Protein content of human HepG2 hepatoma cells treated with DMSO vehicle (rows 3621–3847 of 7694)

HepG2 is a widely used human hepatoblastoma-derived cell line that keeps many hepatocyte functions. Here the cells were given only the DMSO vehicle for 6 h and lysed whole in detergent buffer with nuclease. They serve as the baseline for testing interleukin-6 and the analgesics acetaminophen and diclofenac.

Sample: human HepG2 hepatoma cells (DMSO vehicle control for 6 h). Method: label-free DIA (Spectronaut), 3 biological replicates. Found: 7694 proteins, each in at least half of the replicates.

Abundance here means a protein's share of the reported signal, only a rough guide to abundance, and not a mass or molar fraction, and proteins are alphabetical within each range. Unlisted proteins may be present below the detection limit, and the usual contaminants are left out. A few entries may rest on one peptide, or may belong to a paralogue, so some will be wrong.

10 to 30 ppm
AARSD1 (Alanyl-tRNA editing protein Aarsd1); ABCB6 (ATP-binding cassette sub-family B member 6); ABHD11 (sn-1-specific diacylglycerol lipase ABHD11); ABLIM1 (Actin-binding LIM protein 1); AFG2B (ATPase family gene 2 protein homolog B); AFMID (Kynurenine formamidase); AGPAT1 (1-acyl-sn-glycerol-3-phosphate acyltransferase alpha); ALG9 (Alpha-1,2-mannosyltransferase ALG9); ANLN (Anillin).
ANO10 (Anoctamin-10); ANO6 (Anoctamin-6); APIP (Methylthioribulose-1-phosphate dehydratase); ARFGEF1 (Brefeldin A-inhibited guanine nucleotide-exchange protein 1); ARG2 (Arginase-2, mitochondrial); ARHGAP12 (Rho GTPase-activating protein 12); ARIH1 (E3 ubiquitin-protein ligase ARIH1); ARL6IP6 (ADP-ribosylation factor-like protein 6-interacting protein 6); ARMC1 (Armadillo repeat-containing protein 1).
ARMC6 (Armadillo repeat-containing protein 6); ATM (Serine-protein kinase ATM); B4GALT7 (Beta-1,4-galactosyltransferase 7); BCAS2 (Pre-mRNA-splicing factor SPF27); BCKDHA (2-oxoisovalerate dehydrogenase subunit alpha, mitochondrial); BOD1L1 (Biorientation of chromosomes in cell division protein 1-like 1); BRD3 (Bromodomain-containing protein 3); BUD23 (18S rRNA (guanine-N(7))-methyltransferase); C2orf49 (Ashwin).
CADM1 (Cell adhesion molecule 1); CCZ1B/CCZ1 (Vacuolar fusion protein CCZ1 homolog B); CD2BP2 (CD2 antigen cytoplasmic tail-binding protein 2); CDC40 (Pre-mRNA-processing factor 17); CDC42BPA (Serine/threonine-protein kinase MRCK alpha); CDCA8 (Borealin); CDK7 (Cyclin-dependent kinase 7); CENPF (Centromere protein F); CHAF1A (Chromatin assembly factor 1 subunit A).
CKAP2 (Cytoskeleton-associated protein 2); CKS1B (Cyclin-dependent kinases regulatory subunit 1); CLPTM1L (Lipid scramblase CLPTM1L); CMSS1 (Protein CMSS1); COG2 (Conserved oligomeric Golgi complex subunit 2); CPT1A (Carnitine O-palmitoyltransferase 1, liver isoform); CUTC (Copper homeostasis protein cutC homolog); CXXC1 (CXXC-type zinc finger protein 1); DAG1 (Dystroglycan 1).
DAXX (Death domain-associated protein 6); DBT (Lipoamide acyltransferase component of branched-chain alpha-keto acid dehydrogenase complex, mitochondrial); DCAF5 (DDB1- and CUL4-associated factor 5); DCUN1D1 (DCN1-like protein 1); DENND10 (DENN domain-containing protein 10); DHX33 (ATP-dependent RNA helicase DHX33); DHX36 (ATP-dependent DNA/RNA helicase DHX36); DOCK1 (Dedicator of cytokinesis protein 1); DPH2 (2-(3-amino-3-carboxypropyl)histidine synthase subunit 2).
DVL2 (Segment polarity protein dishevelled homolog DVL-2); EHMT1 (Histone-lysine N-methyltransferase EHMT1); EMC3 (ER membrane protein complex subunit 3); EPB41L5 (Band 4.1-like protein 5); EPHA2 (Ephrin type-A receptor 2); ETFDH (Electron transfer flavoprotein-ubiquinone oxidoreductase, mitochondrial); FAM107B (Protein FAM107B); FAM114A1 (Protein NOXP20); FECH (Ferrochelatase, mitochondrial).
FOCAD (Focadhesin); GBA1 (Lysosomal acid glucosylceramidase); GNL2 (Nucleolar GTP-binding protein 2); GPC6 (Glypican-6); GPD1L (Glycerol-3-phosphate dehydrogenase 1-like protein); GPX2 (Glutathione peroxidase 2); GTF2E2 (Transcription initiation factor IIE subunit beta); H6PD (GDH/6PGL endoplasmic bifunctional protein); HDDC2 (5'-deoxynucleotidase HDDC2).
HINT3 (Adenosine 5'-monophosphoramidase HINT3); HIP1R (Huntingtin-interacting protein 1-related protein); HIRIP3 (HIRA-interacting protein 3); HLF (Hepatic leukemia factor); HMCES (Abasic site processing protein HMCES); HSPA12A (Heat shock 70 kDa protein 12A); ICMT (Protein-S-isoprenylcysteine O-methyltransferase); INTS11 (Integrator complex subunit 11); INTS13 (Integrator complex subunit 13).
IQSEC1 (IQ motif and SEC7 domain-containing protein 1); JTB (Protein JTB); KCT2 (Keratinocyte-associated transmembrane protein 2); KIF13A (Kinesin-like protein KIF13A); KIF1B (Kinesin-like protein KIF1B); L3HYPDH (Trans-3-hydroxy-L-proline dehydratase); LDLR (Low-density lipoprotein receptor); LETMD1 (LETM1 domain-containing protein 1); LGMN (Legumain).
LRCH3 (DISP complex protein LRCH3); LRIG1 (Leucine-rich repeats and immunoglobulin-like domains protein 1); LRRC1 (Leucine-rich repeat-containing protein 1); MAP7D2 (MAP7 domain-containing protein 2); MBOAT7 (Membrane-bound acylglycerophosphatidylinositol O-acyltransferase MBOAT7); MED1 (Mediator of RNA polymerase II transcription subunit 1); MED23 (Mediator of RNA polymerase II transcription subunit 23); MED4 (Mediator of RNA polymerase II transcription subunit 4); MEPCE (7SK snRNA methylphosphate capping enzyme).
MFSD10 (Major facilitator superfamily domain-containing protein 10); MIA2 (Melanoma inhibitory activity protein 2); MIA3 (Transport and Golgi organization protein 1 homolog); MIEF1 (Mitochondrial ribosome and complex I assembly factor AltMIEF1); MMGT1 (ER membrane protein complex subunit 5); MOCOS (Molybdenum cofactor sulfurase); MORC3 (MORC family CW-type zinc finger protein 3); MORF4L1 (Mortality factor 4-like protein 1); MPI (Mannose-6-phosphate isomerase).
MRPL32 (Large ribosomal subunit protein bL32m); MRPL35 (Large ribosomal subunit protein bL35m); MRPL57 (Large ribosomal subunit protein mL63); MT-ND1 (NADH-ubiquinone oxidoreductase chain 1); MTM1 (Myotubularin); NAGLU (Alpha-N-acetylglucosaminidase); NAGPA (N-acetylglucosamine-1-phosphodiester alpha-N-acetylglucosaminidase); NAPG (Gamma-soluble NSF attachment protein); NDUFAB1 (Acyl carrier protein, mitochondrial).
NDUFAF5 (Arginine-hydroxylase NDUFAF5, mitochondrial); NDUFB1 (NADH dehydrogenase [ubiquinone] 1 beta subcomplex subunit 1); NECTIN2 (Nectin-2); NFAT5 (Nuclear factor of activated T-cells 5); NKRF (NF-kappa-B-repressing factor); NME6 (Nucleoside diphosphate kinase 6); NR2F6 (Nuclear receptor subfamily 2 group F member 6); OBSCN (Obscurin); OPA3 (Optic atrophy 3 protein).
ORM1 (Alpha-1-acid glycoprotein 1); PANK4 (4'-phosphopantetheine phosphatase); PATL1 (Protein PAT1 homolog 1); PCID2 (PCI domain-containing protein 2); PCSK9 (Proprotein convertase subtilisin/kexin type 9); PDSS2 (All trans-polyprenyl-diphosphate synthase PDSS2); PELO (Protein pelota homolog); PHF6 (PHD finger protein 6); PHIP (PH-interacting protein).
PIP4K2B (Phosphatidylinositol 5-phosphate 4-kinase type-2 beta); PISD (Phosphatidylserine decarboxylase proenzyme, mitochondrial); PLEKHA6 (Pleckstrin homology domain-containing family A member 6); PLEKHA7 (Pleckstrin homology domain-containing family A member 7); POFUT2 (GDP-fucose protein O-fucosyltransferase 2); POLD3 (DNA polymerase delta subunit 3); POLG (DNA polymerase subunit gamma-1); POLR3K (DNA-directed RNA polymerase III subunit RPC10); PPAN (Suppressor of SWI4 1 homolog).
PSMB9 (Proteasome subunit beta type-9); PTCD1 (Pentatricopeptide repeat-containing protein 1, mitochondrial); PTDSS1 (Phosphatidylserine synthase 1); PTK2 (Focal adhesion kinase 1); PTOV1 (Prostate tumor-overexpressed gene 1 protein); RAB4B (Ras-related protein Rab-4B); RANBP9 (Ran-binding protein 9); RBBP6 (E3 ubiquitin-protein ligase RBBP6); RBKS (Ribokinase).
RBM34 (RNA-binding protein 34); RBM6 (RNA-binding protein 6); RETREG2 (Reticulophagy regulator 2); RIOX1 (Ribosomal oxygenase 1); RNASEH2A (Ribonuclease H2 subunit A); RPTOR (Regulatory-associated protein of mTOR); RRAGB (Ras-related GTP-binding protein B); RTF2 (Replication termination factor 2); SAC3D1 (SAC3 domain-containing protein 1).
SETD1A (Histone-lysine N-methyltransferase SETD1A); SFT2D3 (Vesicle transport protein SFT2C); SGSH (N-sulphoglucosamine sulphohydrolase); SGTA (Small glutamine-rich tetratricopeptide repeat-containing protein alpha); SH3BP4 (SH3 domain-binding protein 4); SKP2 (S-phase kinase-associated protein 2); SLBP (Histone RNA hairpin-binding protein); SLC33A1 (Acetyl-coenzyme A transporter 1); SLC35A2 (UDP-galactose translocator).
SLC39A7 (Zinc transporter SLC39A7); SMAP (Small acidic protein); SMC6 (Structural maintenance of chromosomes protein 6); SNX27 (Sorting nexin-27); SPATS2 (Spermatogenesis-associated serine-rich protein 2); SPECC1L (Cytospin-A); SRBD1 (S1 RNA-binding domain-containing protein 1); SRGAP2 (SLIT-ROBO Rho GTPase-activating protein 2); STAM (Signal transducing adapter molecule 1).
STAP2 (Signal-transducing adaptor protein 2); SUDS3 (Sin3 histone deacetylase corepressor complex component SDS3); SUPT5H (Transcription elongation factor SPT5); TACC1 (Transforming acidic coiled-coil-containing protein 1); TAOK3 (Serine/threonine-protein kinase TAO3); TASOR (Protein TASOR); TFCP2 (Alpha-globin transcription factor CP2); TMEM70 (Transmembrane protein 70, mitochondrial); TMF1 (TATA element modulatory factor).
TMX3 (Protein disulfide-isomerase TMX3); TOE1 (Target of EGR1 protein 1); TOMM5 (Mitochondrial import receptor subunit TOM5 homolog); TOX4 (TOX high mobility group box family member 4); TP53RK (EKC/KEOPS complex subunit TP53RK); TPRKB (EKC/KEOPS complex subunit TPRKB); TRAM1 (Translocating chain-associated membrane protein 1); TRIM26 (Tripartite motif-containing protein 26); TRIM27 (Zinc finger protein RFP).
TRIP4 (Activating signal cointegrator 1); TRMT6 (tRNA (adenine(58)-N(1))-methyltransferase non-catalytic subunit TRM6); TTC9C (Tetratricopeptide repeat protein 9C); TUBGCP3 (Gamma-tubulin complex component 3); UBE2H (Ubiquitin-conjugating enzyme E2 H); UBXN7 (UBX domain-containing protein 7); URB1 (Nucleolar pre-ribosomal-associated protein 1); USP13 (Ubiquitin carboxyl-terminal hydrolase 13); USP19 (Ubiquitin carboxyl-terminal hydrolase 19).
USP24 (Ubiquitin carboxyl-terminal hydrolase 24); UTP15 (U3 small nucleolar RNA-associated protein 15 homolog); UXS1 (UDP-glucuronic acid decarboxylase 1); VAC14 (Protein VAC14 homolog); VASN (Vasorin); VIRMA (Protein virilizer homolog); VMA21 (Vacuolar ATPase assembly integral membrane protein VMA21); VPS11 (Vacuolar protein sorting-associated protein 11 homolog); VPS33A (Vacuolar protein sorting-associated protein 33A).
VPS52 (Vacuolar protein sorting-associated protein 52 homolog); WDR46 (WD repeat-containing protein 46); WDR82 (WD repeat-containing protein 82); WDTC1 (WD and tetratricopeptide repeats protein 1); WNK1 (Serine/threonine-protein kinase WNK1); YJU2 (Splicing factor YJU2); ZCCHC8 (Zinc finger CCHC domain-containing protein 8); ZFAND6 (AN1-type zinc finger protein 6); ZFYVE28 (Lateral signaling target protein 2 homolog).
ZMYM3 (Zinc finger MYM-type protein 3); ZMYND8 (MYND-type zinc finger-containing chromatin reader ZMYND8).